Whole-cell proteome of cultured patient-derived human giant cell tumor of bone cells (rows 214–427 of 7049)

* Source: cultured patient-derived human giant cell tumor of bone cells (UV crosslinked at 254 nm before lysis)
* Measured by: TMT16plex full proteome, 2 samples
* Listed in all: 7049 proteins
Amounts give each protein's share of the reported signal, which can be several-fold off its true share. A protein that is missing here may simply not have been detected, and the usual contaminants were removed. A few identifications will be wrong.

Coatomer subunit beta (COPB1) [P53618]: 0.069%; LIM domain only protein 7 (LMO7) [E9PMS6]: 0.068%; Profilin-1 (PFN1) [P07737]: 0.068%; Protein arginine N-methyltransferase 1 (PRMT1) [E9PKG1]: 0.068%; 26S proteasome non-ATPase regulatory subunit 13 (PSMD13) [Q9UNM6]: 0.068%; Tight junction protein 1 (Zona occludens 1), isoform CRA_a (TJP1) [G3V1L9]: 0.068%; Antigen KI-67 (MKI67) [A0A087WV66]: 0.068%; Heterogeneous nuclear ribonucleoprotein Q (SYNCRIP) [O60506]: 0.068%; Moesin (MSN) [P26038]: 0.068%; Heterogeneous nuclear ribonucleoprotein U-like protein 2 (HNRNPUL2) [Q1KMD3]: 0.067%; Small ribosomal subunit protein uS9 (RPS16) [P62249]: 0.067%; Ras GTPase-activating protein 1 (RASA1) [E9PGC0]: 0.067%; Epidermal growth factor receptor kinase substrate 8-like protein 2 (EPS8L2) [Q9H6S3]: 0.067%; Splicing factor 3B subunit 1 (SF3B1) [O75533]: 0.067%; DNA (cytosine-5)-methyltransferase 1 (DNMT1) [P26358]: 0.067%; Triosephosphate isomerase (TPI1) [P60174]: 0.067%; 26S proteasome regulatory subunit 4 (PSMC1) [P62191]: 0.066%; ATP-binding cassette sub-family E member 1 (ABCE1) [P61221]: 0.066%; Asparagine synthetase [glutamine-hydrolyzing] (ASNS) [P08243]: 0.066%; Adenosylhomocysteinase (AHCY) [P23526]: 0.066%; Small ribosomal subunit protein uS13 (RPS18) [P62269]: 0.066%; ATP-dependent 6-phosphofructokinase, platelet type (PFKP) [Q01813]: 0.066%.
Large ribosomal subunit protein eL8 (RPL7A) [P62424]: 0.066%; Protein flightless-1 homolog (FLII) [Q13045]: 0.066%; GMP synthase [glutamine-hydrolyzing] (GMPS) [P49915]: 0.065%; Exosome complex component 10 (EXOSC10) [Q01780]: 0.065%; 26S proteasome non-ATPase regulatory subunit 12 (PSMD12) [O00232]: 0.065%; Catenin beta-1 (CTNNB1) [B4DGU4]: 0.065%; Aconitate hydratase, mitochondrial (ACO2) [A2A274]: 0.064%; FACT complex subunit SSRP1 (SSRP1) [Q08945]: 0.064%; RNA cytosine C(5)-methyltransferase NSUN2 (NSUN2) [Q08J23]: 0.064%; Mitochondrial inner membrane m-AAA protease component AFG3L2 (AFG3L2) [Q9Y4W6]: 0.064%; Rab GDP dissociation inhibitor beta (GDI2) [P50395]: 0.064%; Thyroid hormone receptor-associated protein 3 (THRAP3) [Q9Y2W1]: 0.064%; Acetyl-CoA carboxylase 1 (ACACA) [Q13085]: 0.063%; Solute carrier family 25 member 3 (SLC25A3) [Q00325]: 0.063%; Tight junction protein 2 (TJP2) [Q9UDY2]: 0.063%; Hsp90 co-chaperone Cdc37 (CDC37) [K7EL68]: 0.063%; Calnexin (CANX) [P27824]: 0.063%; Aspartate--tRNA ligase, cytoplasmic (DARS) [C9JLC1]: 0.063%; ATP-dependent DNA helicase Q1 (RECQL) [P46063]: 0.063%; Actin-related protein 2/3 complex subunit 2 (ARPC2) [O15144]: 0.063%; Extended synaptotagmin-1 (ESYT1) [Q9BSJ8]: 0.063%; Eukaryotic translation initiation factor 4B (EIF4B) [E7EX17]: 0.063%.
Large ribosomal subunit protein uL1 (RPL10A) [P62906]: 0.062%; Host cell factor 1 (HCFC1) [A6NEM2]: 0.062%; ATP-dependent RNA helicase DDX3X (DDX3X) [A0A0D9SF53]: 0.062%; Isoleucine--tRNA ligase, cytoplasmic (IARS1) [P41252]: 0.062%, found in 1 of 2; Large ribosomal subunit protein uL14 (RPL23) [P62829]: 0.062%; Protein disulfide-isomerase A6 (PDIA6) [Q15084]: 0.062%; Regulator of nonsense transcripts 1 (UPF1) [Q92900]: 0.062%; Activating signal cointegrator 1 complex subunit 3 (ASCC3) [Q8N3C0]: 0.062%; Activator of 90 kDa heat shock protein ATPase homolog 1 (AHSA1) [O95433]: 0.062%; Lupus La protein (SSB) [P05455]: 0.061%; Supervillin (SVIL) [O95425]: 0.061%; Heterogeneous nuclear ribonucleoprotein U-like protein 1 (HNRNPUL1) [A0A0A0MRA5]: 0.061%; Nck-associated protein 1 (NCKAP1) [Q9Y2A7]: 0.061%; Dolichyl-diphosphooligosaccharide--protein glycosyltransferase subunit 2 (RPN2) [P04844]: 0.061%; Eukaryotic translation initiation factor 5B (EIF5B) [A0A087WUT6]: 0.061%; Sister chromatid cohesion protein PDS5 homolog A (PDS5A) [Q29RF7]: 0.061%; Stathmin (STMN1) [P16949]: 0.061%; Chromodomain-helicase-DNA-binding protein 4 (CHD4) [A0A0C4DGG9]: 0.061%; Nuclear migration protein nudC (NUDC) [Q9Y266]: 0.061%; Exosome RNA helicase MTR4 (MTREX) [P42285]: 0.061%; Large ribosomal subunit protein uL13 (RPL13A) [P40429]: 0.06%; Signal transducer and activator of transcription 1-alpha/beta (STAT1) [P42224]: 0.06%.
Succinate--CoA ligase [GDP-forming] subunit beta, mitochondrial (SUCLG2) [Q96I99]: 0.06%; Multifunctional protein ADE2 (PAICS) [E9PBS1]: 0.06%; Splicing factor 3A subunit 1 (SF3A1) [Q15459]: 0.06%; Replication protein A 70 kDa DNA-binding subunit (RPA1) [P27694]: 0.06%; MTHFD1L protein (MTHFD1L) [B7ZM99]: 0.06%; ATP-dependent RNA helicase DHX15 (DHX15) [O43143]: 0.06%; Exportin-2 (CSE1L) [P55060]: 0.059%; Dolichyl-diphosphooligosaccharide--protein glycosyltransferase subunit 1 (RPN1) [P04843]: 0.059%; Protein SET (SET) [Q01105]: 0.059%; Isoleucine--tRNA ligase, cytoplasmic (IARS) [A0A0A0MSX9]: 0.059%, found in 1 of 2; Cell division cycle 5-like protein (CDC5L) [Q99459]: 0.059%; DNA mismatch repair protein Msh6 (MSH6) [P52701]: 0.059%; Eukaryotic translation initiation factor 3 subunit L (EIF3L) [B0QY89]: 0.059%; Caprin-1 (CAPRIN1) [Q14444]: 0.059%; High mobility group protein B3 (HMGB3) [E7EQU1]: 0.059%; Pumilio homolog 3 (PUM3) [Q15397]: 0.058%; Protein RRP5 homolog (PDCD11) [Q14690]: 0.058%; Protein PRRC2C (PRRC2C) [Q9Y520]: 0.058%; Major vault protein (MVP) [Q14764]: 0.058%; Glycogen phosphorylase, brain form (PYGB) [P11216]: 0.057%; Nucleolar and coiled-body phosphoprotein 1 (NOLC1) [A0A0A0MRM9]: 0.057%; AP-3 complex subunit beta-1 (AP3B1) [O00203]: 0.057%.
Methionine--tRNA ligase, cytoplasmic (MARS1) [P56192]: 0.057%; Melanoma-associated antigen D2 (MAGED2) [Q9UNF1]: 0.057%; Adenylyl cyclase-associated protein 1 (CAP1) [Q01518]: 0.057%; Microtubule-associated protein 1B (MAP1B) [P46821]: 0.057%; Eukaryotic translation initiation factor 3 subunit H (EIF3H) [B3KS98]: 0.057%; Ribosome-binding protein 1 (RRBP1) [Q9P2E9]: 0.057%; Proteasome activator complex subunit 1 (PSME1) [Q06323]: 0.057%; 60S acidic ribosomal protein P0 (RPLP0) [F8VWS0]: 0.056%; Double-stranded RNA-specific adenosine deaminase (ADAR) [P55265]: 0.056%; Nuclear pore complex protein Nup93 (NUP93) [H3BVG0]: 0.056%; Palladin (PALLD) [Q8WX93]: 0.056%; Small ribosomal subunit protein eS19 (RPS19) [P39019]: 0.056%; Puromycin-sensitive aminopeptidase (NPEPPS) [E9PLK3]: 0.056%; Far upstream element-binding protein 1 (FUBP1) [Q96AE4]: 0.056%; General vesicular transport factor p115 (USO1) [O60763]: 0.056%; DNA topoisomerase 2-beta (TOP2B) [Q02880]: 0.056%; Cold shock domain-containing protein E1 (CSDE1) [O75534]: 0.056%; Keratin, type I cytoskeletal 18 (KRT18) [P05783]: 0.056%; Leukotriene A-4 hydrolase (LTA4H) [P09960]: 0.056%; Dipeptidyl peptidase 3 (DPP3) [G3V180]: 0.056%; Alpha-mannosidase 2 (MAN2A1) [Q16706]: 0.056%; HEAT repeat-containing protein 1 (HEATR1) [Q9H583]: 0.055%.
Peroxisomal multifunctional enzyme type 2 (HSD17B4) [P51659]: 0.055%; DNA-directed RNA polymerase subunit (POLR2A) [A0A0C4DGZ0]: 0.055%; Presequence protease, mitochondrial (PITRM1) [Q5JRX3]: 0.055%; SERPINE1 mRNA-binding protein 1 (SERBP1) [Q8NC51]: 0.055%; 14-3-3 protein zeta/delta (YWHAZ) [P63104]: 0.055%; 1-phosphatidylinositol 4,5-bisphosphate phosphodiesterase beta-3 (PLCB3) [Q01970]: 0.055%; Splicing factor 3A subunit 3 (SF3A3) [Q12874]: 0.055%; Annexin A6 (ANXA6) [P08133]: 0.055%; Protein transport protein Sec31A (SEC31A) [D6REX3]: 0.055%; La-related protein 1 (LARP1) [Q6PKG0]: 0.055%; Cytoplasmic aconitate hydratase (ACO1) [P21399]: 0.055%; Large ribosomal subunit protein uL6 (RPL9) [P32969]: 0.055%; Inhibitor of nuclear factor kappa-B kinase-interacting protein (IKBIP) [Q70UQ0]: 0.055%; Cyclin-dependent kinase 1 (CDK1) [P06493]: 0.055%; Serrate RNA effector molecule homolog (SRRT) [Q9BXP5]: 0.054%; Alkyldihydroxyacetonephosphate synthase, peroxisomal (AGPS) [O00116]: 0.054%; 5'-3' exoribonuclease 2 (XRN2) [Q9H0D6]: 0.054%; Proliferation-associated protein 2G4 (PA2G4) [Q9UQ80]: 0.054%; Small ribosomal subunit protein RACK1 (RACK1) [P63244]: 0.054%; X-ray repair cross-complementing protein 5 (XRCC5) [P13010]: 0.054%; Uveal autoantigen with coiled-coil domains and ankyrin repeats (UACA) [H0YNH8]: 0.054%; Midasin (MDN1) [Q9NU22]: 0.053%.
Peptidyl-prolyl cis-trans isomerase FKBP4 (FKBP4) [Q02790]: 0.053%; Alpha-aminoadipic semialdehyde dehydrogenase (ALDH7A1) [P49419]: 0.053%; Cysteine-rich protein 2 (CRIP2) [P52943]: 0.053%; Putative ATP-dependent RNA helicase DHX30 (DHX30) [H7BXY3]: 0.053%; Glycogen phosphorylase, liver form (PYGL) [P06737]: 0.053%; Prolow-density lipoprotein receptor-related protein 1 (LRP1) [Q07954]: 0.053%; 40S ribosomal protein SA (RPSA) [A0A0C4DG17]: 0.053%; Calreticulin (CALR) [P27797]: 0.053%; 40S ribosomal protein S24 (RPS24) [A0A087WUS0]: 0.053%; RNA-splicing ligase RtcB homolog (RTCB) [Q9Y3I0]: 0.053%; Asparagine--tRNA ligase, cytoplasmic (NARS1) [O43776]: 0.053%, found in 1 of 2; Calpastatin (CAST) [E7EVY3]: 0.053%; Nucleosome assembly protein 1-like 1 (NAP1L1) [B7Z9C2]: 0.053%; Dedicator of cytokinesis protein 7 (DOCK7) [H0Y7L2]: 0.053%; Alcohol dehydrogenase class-3 (ADH5) [P11766]: 0.052%; Isoleucine--tRNA ligase, mitochondrial (IARS2) [Q9NSE4]: 0.052%; Heat shock protein 75 kDa, mitochondrial (TRAP1) [Q12931]: 0.052%; Protein phosphatase 1G (PPM1G) [O15355]: 0.052%; Signal recognition particle subunit SRP72 (SRP72) [O76094]: 0.052%; Eukaryotic initiation factor 4A-III (EIF4A3) [P38919]: 0.052%; eIF5-mimic protein 2 (BZW1) [Q7L1Q6]: 0.052%; Histone H1.10 (H1-10) [Q92522]: 0.052%.
Alpha-actinin-1 (ACTN1) [P12814]: 0.051%; CCR4-NOT transcription complex subunit 1 (CNOT1) [A5YKK6]: 0.051%; Nuclear pore complex protein Nup98-Nup96 (NUP98) [P52948]: 0.051%; Lon protease homolog, mitochondrial (LONP1) [K7EKE6]: 0.051%; 26S proteasome regulatory subunit 6A (PSMC3) [P17980]: 0.051%; Condensin complex subunit 1 (NCAPD2) [Q15021]: 0.051%; Calpain-1 catalytic subunit (CAPN1) [P07384]: 0.051%; Proteasome-associated protein ECM29 homolog (ECPAS) [J3KN16]: 0.051%; Asparagine--tRNA ligase, cytoplasmic (NARS) [K7EJ19]: 0.051%, found in 1 of 2; DnaJ homolog subfamily C member 7 (DNAJC7) [Q99615]: 0.051%; RRP12-like protein (RRP12) [Q5JTH9]: 0.05%; Lysine--tRNA ligase (KARS1) [Q15046]: 0.05%; RNA cytidine acetyltransferase (NAT10) [Q9H0A0]: 0.05%; Tubulin alpha-3C/D chain (TUBA3C) [Q13748]: 0.05%; Protein S100-A4 (S100A4) [P26447]: 0.05%; Tyrosine-protein kinase BAZ1B (BAZ1B) [Q9UIG0]: 0.05%; mRNA turnover protein 4 homolog (MRTO4) [Q9UKD2]: 0.05%; Isocitrate dehydrogenase [NAD] subunit alpha, mitochondrial (IDH3A) [P50213]: 0.05%; Nucleolar transcription factor 1 (UBTF) [P17480]: 0.05%; Nuclear pore complex protein Nup214 (NUP214) [P35658]: 0.05%; Gamma-interferon-inducible protein 16 (IFI16) [Q16666]: 0.05%; Capping protein (Actin filament) muscle Z-line, beta, isoform CRA_a (CAPZB) [B1AK87]: 0.05%.
Heterogeneous nuclear ribonucleoprotein F (HNRNPF) [P52597]: 0.05%; Citrate synthase (CS) [B4DJV2]: 0.05%; Far upstream element-binding protein 3 (FUBP3) [Q96I24]: 0.05%; DNA-directed RNA polymerase subunit beta (POLR2B) [C9J2Y9]: 0.05%; 26S proteasome regulatory subunit 7 (PSMC2) [P35998]: 0.05%; Hsc70-interacting protein (ST13) [P50502]: 0.05%; ATP-binding cassette sub-family F member 1 (ABCF1) [Q5STZ8]: 0.05%; NADH-ubiquinone oxidoreductase 75 kDa subunit, mitochondrial (NDUFS1) [P28331]: 0.049%; Activated RNA polymerase II transcriptional coactivator p15 (SUB1) [P53999]: 0.049%; Annexin A4 (ANXA4) [P09525]: 0.049%; GTP-binding protein 4 (GTPBP4) [Q9BZE4]: 0.049%; Acylamino-acid-releasing enzyme (APEH) [C9JIF9]: 0.049%; Reticulocalbin-1 (RCN1) [Q15293]: 0.049%; Very long-chain specific acyl-CoA dehydrogenase, mitochondrial (ACADVL) [P49748]: 0.049%; Rho GTPase-activating protein 1 (ARHGAP1) [Q07960]: 0.049%; Heterogeneous nuclear ribonucleoprotein L (HNRNPL) [P14866]: 0.049%; Trifunctional enzyme subunit beta, mitochondrial (HADHB) [P55084]: 0.049%; DNA mismatch repair protein Msh2 (MSH2) [P43246]: 0.049%; Synaptic vesicle membrane protein VAT-1 homolog (VAT1) [Q99536]: 0.049%; RNA-binding protein 14 (RBM14) [Q96PK6]: 0.049%; ATP-dependent RNA helicase DDX18 (DDX18) [Q9NVP1]: 0.049%; Actin-related protein 2 (ACTR2) [P61160]: 0.049%.
Malate dehydrogenase, cytoplasmic (MDH1) [P40925]: 0.049%; Protein phosphatase methylesterase 1 (PPME1) [Q9Y570]: 0.049%; Protein disulfide-isomerase TMX3 (TMX3) [Q96JJ7]: 0.049%; Prolyl endopeptidase (PREP) [P48147]: 0.049%; Probable ATP-dependent RNA helicase DDX17 (DDX17) [Q92841]: 0.048%; Aldo-keto reductase family 1 member B1 (AKR1B1) [P15121]: 0.048%; Vesicle-fusing ATPase (NSF) [I3L0N3]: 0.048%; Ubiquitin-ribosomal protein eS31 fusion protein (RPS27A) [P62979]: 0.048%; Eukaryotic translation initiation factor 3 subunit E (EIF3E) [P60228]: 0.048%; Non-selective voltage-gated ion channel VDAC1 (VDAC1) [P21796]: 0.048%; Flap endonuclease 1 (FEN1) [P39748]: 0.047%; Golgi apparatus protein 1 (GLG1) [Q92896]: 0.047%; Uridine 5'-monophosphate synthase (UMPS) [P11172]: 0.047%; 60S ribosomal protein L23a (RPL23A) [A8MUS3]: 0.047%; Dynactin subunit 1 (DCTN1) [E7EX90]: 0.047%; Small ribosomal subunit protein eS25 (RPS25) [P62851]: 0.047%.